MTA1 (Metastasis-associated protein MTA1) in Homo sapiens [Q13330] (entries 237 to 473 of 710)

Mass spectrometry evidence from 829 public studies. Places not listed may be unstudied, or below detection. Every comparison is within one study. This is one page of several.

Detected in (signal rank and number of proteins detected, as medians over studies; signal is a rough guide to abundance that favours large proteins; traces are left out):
MDA-MB-468 cells: no. 2100 of 6200 (4 studies, 1700 to 2600)
craniopharyngioma: no. 1600 of 3600 (1 study)
Huh7 cells (Homo sapiens with SARS coronavirus): no. 2200 of 6500 (1 study)
HSB-2 cells: no. 1600 of 3300 (1 study)
293T cells: no. 2000 of 5400 (2 studies, 1900 to 2100)
IMR-32 cells: no. 1500 of 3200 (1 study)
T47D cells: no. 2100 of 5700 (4 studies, 1100 to 2800)
UT-7 cells: no. 2100 of 5900 (1 study)
naive T cells: no. 2000 of 5400 (1 study)
A431 cells: no. 2500 of 7900 (3 studies, 1600 to 4500)
UM-UC-3 cells: no. 1800 of 4100 (2 studies, 1400 to 2200)
prefrontal cortex: no. 2600 of 8500 (1 study)
THP-1 cells: no. 2100 of 5500 (14 studies, middle half 1800 to 2700)
MM6 cells: no. 2200 of 5900 (1 study)
LS1034 cells: no. 2500 of 7900 (1 study)
OCI-AML5 cells: no. 2200 of 5900 (1 study)
frontal lobe: no. 1500 of 3000 (1 study)
RT-112 cells: no. 1400 of 2600 (1 study)
MDA-MB-435 cells: no. 1300 of 2000 (1 study)
B-ALL cells: no. 1200 of 1800 (1 study)
H460 cells: no. 2300 of 6500 (1 study)
KG-1 cells: no. 2200 of 6000 (1 study)
K562 cells: no. 2200 of 6100 (21 studies, middle half 1900 to 3100)
NCH82 cells: no. 1500 of 2600 (1 study)
BJ-5ta cells: no. 2300 of 6400 (1 study)
HEK293A cells: no. 1900 of 4400 (1 study)
PLB-985 cells: no. 2200 of 5900 (1 study)
SK-N-SH cells (Homo sapiens with Severe acute respiratory syndrome coronavirus 2): no. 2000 of 4600 (1 study)
RS4;11 cells: no. 2200 of 5800 (1 study)
breast: no. 2400 of 6600 (2 studies, 1700 to 3100)
22Rv1 cells: no. 2100 of 5200 (7 studies, 1100 to 3600)
U937 cells: no. 2200 of 5800 (5 studies, 1100 to 3100)
pancreatic tumor: no. 2600 of 8200 (2 studies, 2300 to 3000)
SK-N-SH cells: no. 1700 of 3300 (1 study)
OPM-2 cells: no. 2600 of 8100 (1 study)
leukemic stem/progenitor cells: no. 2600 of 7800 (1 study)
EA.hy926 cells: no. 2600 of 7900 (2 studies, 2400 to 2800)
kidney organoids: no. 1800 of 3800 (2 studies, 1400 to 2300)
RC-K8 cells: no. 2600 of 7800 (1 study)
AML blasts: no. 2200 of 5800 (2 studies, 1800 to 2600)
SW620 cells: no. 2400 of 6700 (4 studies, 1500 to 3600)
kidney tubular epithelial cells: no. 2800 of 9200 (1 study)
SUP-T1 cells: no. 1600 of 3100 (1 study)
cardiac organoids: no. 2200 of 5200 (2 studies, 1300 to 3000)
SIG-M5 cells: no. 2300 of 5800 (1 study)
HEL92.1.7 cells: no. 2300 of 5800 (1 study)
astrocytes (Homo sapiens with Human immunodeficiency virus 1 with Severe acute respiratory syndrome coronavirus 2): no. 2200 of 5600 (1 study)
mammary epithelial and breast cancer cell lines: no. 2000 of 4300 (1 study)
urothelial tumor cells: no. 1800 of 3700 (1 study)
pluripotent stem cells: no. 2300 of 5600 (1 study)
OCI-AML3 cells: no. 2000 of 4300 (3 studies, 1600 to 2200)
pancreatic cancer cells: no. 2400 of 6300 (3 studies, 2300 to 2500)
HaCaT cells: no. 2800 of 8400 (3 studies, 1500 to 4300)
AC16 cells (Homo sapiens with Severe acute respiratory syndrome coronavirus 2): no. 2000 of 4400 (1 study)
adipose-derived stem cells: no. 1700 of 3100 (1 study)
SD-1 cells: no. 2300 of 5700 (1 study)
bone marrow mesenchymal stem cells: no. 2300 of 5500 (2 studies, 2000 to 2600)
SK-OV-3 cells: no. 2200 of 4800 (1 study)
A549 cells (Homo sapiens with Influenza A virus): no. 2600 of 7100 (4 studies, 1200 to 3700)
ML-2 cells: no. 2400 of 5800 (1 study)
ovarian carcinoma: no. 2100 of 4400 (1 study)
cancer-associated fibroblasts: no. 2600 of 6700 (2 studies, 2200 to 2900)
cardiac microtissues: no. 1700 of 2800 (1 study)
iPSC-derived cardiomyocytes: no. 2500 of 6200 (5 studies, 1300 to 3700)
A549 cells: no. 2600 of 6900 (21 studies, middle half 1800 to 3500)
HepG2 cells: no. 2500 of 6400 (18 studies, middle half 2100 to 3000)
Huh7 cells: no. 2700 of 7500 (8 studies, middle half 2300 to 3200)
THP-1 macrophages: no. 2200 of 4900 (5 studies, 1600 to 3000)
A549 cells (Homo sapiens with Human adenovirus C serotype 5): no. 2400 of 5600 (1 study)
astrocytes (Homo sapiens with Severe acute respiratory syndrome coronavirus 2): no. 2400 of 5600 (1 study)
glioblastoma cells: no. 2600 of 6800 (4 studies, 1400 to 4000)
HSC-6 cells: no. 1800 of 3200 (1 study)
CD4+CCR6+ T cells: no. 2200 of 5000 (1 study)
U-87 MG cells: no. 2800 of 7900 (2 studies, 2400 to 3200)
brain endothelial cells: no. 2900 of 8500 (1 study)
SK-N-SH cells (Homo sapiens with Japanese encephalitis virus): no. 1800 of 3200 (1 study)
HT-1080 cells: no. 2100 of 4200 (3 studies, 1200 to 2500)
Ewing sarcoma cells: no. 2700 of 7300 (1 study)
NB4 cells: no. 2200 of 4900 (2 studies, 1900 to 2600)
CD4+ CAR-T cells: no. 2300 of 5100 (1 study)
MM.1S cells: no. 2700 of 6800 (5 studies, 2200 to 3900)
OMM2.3 cells: no. 1800 of 3300 (1 study)
NCI-H292 cells: no. 2500 of 6000 (1 study)
SK-MEL-28 cells: no. 3400 of 11000 (1 study)
A375 cells: no. 2500 of 6000 (13 studies, middle half 2300 to 2900)
SCC-25 cells: no. 1900 of 3300 (1 study)
NCI-H1568 cells: no. 2800 of 7200 (1 study)
prostate tumor orthograft (Homo sapiens with Mus musculus): no. 1800 of 3100 (1 study)
CD8+ CAR-T cells: no. 2600 of 6400 (1 study)
HPNE cells: no. 2300 of 4900 (1 study)
AGS cells: no. 2600 of 6400 (2 studies, 2000 to 3200)
SK-N-SH cells (Homo sapiens with West Nile virus): no. 1900 of 3200 (1 study)
adrenal gland: no. 2700 of 6900 (2 studies, 1000 to 4500)
fibroblasts (Homo sapiens with human cytomegalovirus): no. 2700 of 6600 (1 study)
HFFF-TERT fibroblasts: no. 2700 of 6900 (2 studies, 2100 to 3400)
WM239A cells: no. 2800 of 7200 (1 study)
lymphoma cell lines: no. 3200 of 9100 (1 study)
patient-derived glioblastoma cells: no. 2100 of 4100 (1 study)
aortic endothelial cells: no. 3100 of 8600 (1 study)
NCI-H838 cells: no. 1900 of 3100 (1 study)
MDA-MB-231 cells: no. 2600 of 5800 (20 studies, middle half 1900 to 2800)
EBC-1 cells: no. 2800 of 7100 (1 study)
A549-ACE2 cells (Homo sapiens with Severe acute respiratory syndrome coronavirus 2): no. 2500 of 5700 (3 studies, 2500 to 3800)
EGI-1 cells: no. 2600 of 5800 (1 study)
MV4-11 cells: no. 2700 of 6300 (6 studies, 1900 to 3100)
Huh7 xenograft tumor (Homo sapiens with Mus musculus): no. 2300 of 4400 (1 study)
HFFF-TERT fibroblasts (Homo sapiens with Vaccinia virus): no. 2800 of 6900 (2 studies, 2000 to 3600)
tonsil: no. 2400 of 5000 (1 study)
ovarian tumor: no. 2900 of 7300 (3 studies, 2300 to 4100)
H1299 cells: no. 3000 of 7500 (2 studies, 2300 to 3600)
H4 cells: no. 2400 of 5100 (1 study)
iPSC-derived cardiomyocyte differentiation culture: no. 2300 of 4400 (1 study)
induced hepatocytes: no. 2600 of 5900 (1 study)
HFF-1 cells: no. 2900 of 7200 (2 studies, 2400 to 3400)
MOLM-13 cells: no. 2600 of 5800 (3 studies, 1000 to 2900)
Huh7 cells (Homo sapiens with Severe acute respiratory syndrome coronavirus 2): no. 2700 of 5900 (2 studies, 2600 to 2700)
DLD-1 cells: no. 2400 of 4600 (7 studies, 1700 to 3800)
NIH:OVCAR-3 cells: no. 2400 of 4900 (1 study)
OV81.2 cells: no. 2900 of 7200 (1 study)
organotypic epidermis: no. 2800 of 6700 (1 study)
HFF-1 cells (Homo sapiens with Human betaherpesvirus 5): no. 2500 of 5100 (1 study)
astrocytes: no. 2400 of 4800 (2 studies)
PL-21 cells: no. 2600 of 5700 (1 study)
Caco-2 cells: no. 2900 of 6800 (3 studies, 2400 to 4400)
HCCLM3 cells: no. 2700 of 5800 (1 study)
memory T cells: no. 2600 of 5500 (1 study)
kidney endothelial cells: no. 3200 of 8500 (1 study)
NCI-H1650 cells: no. 2000 of 3300 (1 study)
lung endothelial cells: no. 3200 of 8500 (1 study)
HUVEC: no. 2800 of 6500 (5 studies, 2200 to 3600)
breast tumor: no. 2500 of 4900 (3 studies, 1100 to 2800)
mesenchymal stem cells: no. 2900 of 6900 (2 studies, 2600 to 3300)
conventional CD4+ T cells: no. 1900 of 3000 (1 study)
bone marrow mesenchymal progenitor cells: no. 2100 of 3500 (1 study)
endothelial colony forming cells: no. 3200 of 8300 (1 study)
SW48 cells: no. 2100 of 3400 (1 study)
A549-ACE2 cells: no. 2700 of 5700 (3 studies, 2500 to 3900)
skin fibroblasts: no. 2300 of 4100 (3 studies, 2100 to 4200)
NCI-H2030 cells: no. 2900 of 6500 (2 studies, 2600 to 3100)
peripheral blood mononuclear cells: no. 2800 of 5900 (3 studies, 2400 to 2800)
AC16 cells: no. 2900 of 6500 (2 studies, 1700 to 4100)
HFFF2 cells: no. 2900 of 6700 (1 study)
SK-MEL-147 cells: no. 3200 of 8000 (1 study)
Calu-3 cells: no. 3100 of 7400 (2 studies, 2200 to 4000)
trophectoderm-like cells: no. 3400 of 8600 (1 study)
spleen: no. 2100 of 3200 (1 study)
SUM159PT cells: no. 2700 of 5600 (5 studies, 1100 to 3100)
cerebellum: no. 2300 of 3900 (1 study)
regulatory T cells: no. 2000 of 3100 (1 study)
keratinocytes: no. 2300 of 4000 (2 studies, 1800 to 2800)
HPB-ALL cells: no. 2100 of 3200 (1 study)
PANC-1 cells: no. 3300 of 7800 (3 studies, 2400 to 3400)
Caco-2 cells (Homo sapiens with Severe acute respiratory syndrome coronavirus 2): no. 2600 of 5100 (4 studies, 2200 to 2800)
liver endothelial cells: no. 3400 of 8400 (1 study)
brain: no. 2800 of 5700 (2 studies, 2300 to 3300)
U1 cells (Homo sapiens with Human immunodeficiency virus 1): no. 3000 of 6400 (1 study)
teratoma: no. 2200 of 3400 (1 study)
cultured cancer cells: no. 3400 of 8300 (1 study)
HUVEC-CS cells: no. 2900 of 5900 (1 study)
liver sinusoidal endothelial cells: no. 3100 of 6800 (1 study)
THP-1 cells (Homo sapiens with Semliki Forest virus): no. 2700 of 4900 (1 study)
cardiac endothelial cells: no. 3500 of 8400 (1 study)
A431/CCKBR cells: no. 2300 of 3500 (1 study)
endothelial cells: no. 2500 of 4300 (1 study)
NBL-S cells: no. 2400 of 3900 (1 study)
ChiPS4 cells: no. 2400 of 3900 (1 study)
blood outgrowth endothelial cells: no. 3500 of 8300 (1 study)
glioblastoma tumor: no. 2100 of 3100 (1 study)
blastocyst: no. 2900 of 5800 (1 study)
iPSC-derived endothelial cells: no. 3100 of 6700 (1 study)
ERα-CALUX cells: no. 2600 of 4700 (1 study)
NLF cells: no. 2300 of 3600 (1 study)
A549-hACE2 cells (Homo sapiens with Severe acute respiratory syndrome coronavirus 2): no. 3200 of 6700 (1 study)
iPSC-derived microglia: no. 3200 of 6700 (2 studies, 3100 to 3200)
OVSAHO cells: no. 2700 of 5000 (1 study)
valve interstitial cells: no. 3400 of 7600 (1 study)
CD3+ T cells: no. 2200 of 3100 (1 study)
HT-29 cells: no. 3400 of 7500 (5 studies, 2300 to 4200)
neuroepithelial stem cells: no. 2200 of 3200 (1 study)
SK-MEL-2 cells: no. 3500 of 8000 (1 study)
H441 cells: no. 3500 of 7700 (2 studies, 3400 to 3500)
HPAF-II cells: no. 2800 of 4900 (1 study)
K029A cells: no. 3200 of 6600 (1 study)
PC-3 cells: no. 3200 of 6400 (9 studies, middle half 2400 to 3400)
imBMEP-A cells: no. 2400 of 3500 (1 study)
A375R cells: no. 3000 of 5600 (1 study)
pleura: no. 3000 of 5500 (1 study)
A549-hACE2 cells: no. 3300 of 6700 (1 study)
endometrium: no. 2500 of 4000 (1 study)
A-498 cells: no. 3500 of 7400 (1 study)
HFFF2 cells (Homo sapiens with Human betaherpesvirus 5): no. 3300 of 6800 (1 study)
Capan-2 cells: no. 2800 of 4900 (1 study)
thoracic aorta: no. 3300 of 6800 (1 study)
retinal pigment epithelium: no. 3400 of 7100 (1 study)
LPS141 cells: no. 3700 of 8200 (1 study)
MUTZ-3 cells: no. 2700 of 4200 (1 study)
SKM-1 cells: no. 3200 of 6000 (1 study)
brain microvascular endothelial cells: no. 2900 of 5100 (4 studies, 2100 to 3500)
nasal epithelium ALI culture: no. 2700 of 4300 (1 study)
DU145 cells: no. 3200 of 6200 (2 studies, 2800 to 3700)
nasal epithelium ALI culture (Homo sapiens with Severe acute respiratory syndrome coronavirus 2): no. 2700 of 4300 (1 study)
right atrium: no. 3000 of 5200 (2 studies)
pericytes: no. 3300 of 6500 (1 study)
MelJuSo cells: no. 3000 of 5000 (2 studies, 2400 to 3600)
T cells: no. 2600 of 3900 (4 studies, 1400 to 3100)
LS174T cells: no. 2900 of 4700 (2 studies, 2400 to 3400)
skin: no. 3100 of 5400 (1 study)
A549 cells (Homo sapiens with Influenza B virus): no. 3100 of 5300 (1 study)
placenta barrier model: no. 3500 of 7000 (1 study)
iPSC-derived myoblasts: no. 3200 of 5700 (1 study)
enteroids: no. 3400 of 6300 (1 study)
low-grade serous ovarian carcinoma cell lines: no. 3100 of 5500 (1 study)
U2OS cells: no. 3700 of 7400 (9 studies, middle half 2700 to 4300)
hepatic stellate cells: no. 3400 of 6400 (1 study)
143B cells: no. 2900 of 4500 (1 study)
melanoma: no. 3700 of 7400 (2 studies, 3500 to 3900)
telencephalic organoids: no. 3300 of 5900 (1 study)
KM12C cells: no. 3500 of 6800 (1 study)
stem cell-derived islets: no. 2900 of 4700 (1 study)
SKOV3-IP1 cells: no. 3400 of 6300 (1 study)
hippocampal graft (Homo sapiens with Mus musculus): no. 3800 of 7600 (1 study)
bladder cancer cell lines: no. 3000 of 4900 (1 study)
head and neck squamous cell carcinoma tumor: no. 4200 of 9200 (1 study)
N/TERT keratinocytes: no. 3000 of 4700 (1 study)
umbilical vein endothelial cells: no. 3400 of 5900 (3 studies, 2600 to 3900)
tumor pericytes: no. 3300 of 5600 (1 study)
BLM cells: no. 3900 of 7700 (1 study)
left atrium: no. 3200 of 5300 (1 study)
bone marrow plasma cells: no. 3400 of 5900 (1 study)
colon organoids: no. 3800 of 7500 (1 study)
LM3 cells: no. 3200 of 5300 (1 study)
colorectal adenoma: no. 3500 of 6300 (2 studies, 2200 to 4800)
Huh1 cells: no. 3400 of 5900 (2 studies, 2300 to 4500)
colorectal tumor: no. 4400 of 10000 (1 study)
KM12SM cells: no. 3600 of 6700 (1 study)
pericytes (Homo sapiens with Human immunodeficiency virus 1 with Severe acute respiratory syndrome coronavirus 2): no. 3600 of 6500 (1 study)
perirhinal cortex: no. 3100 of 4900 (1 study)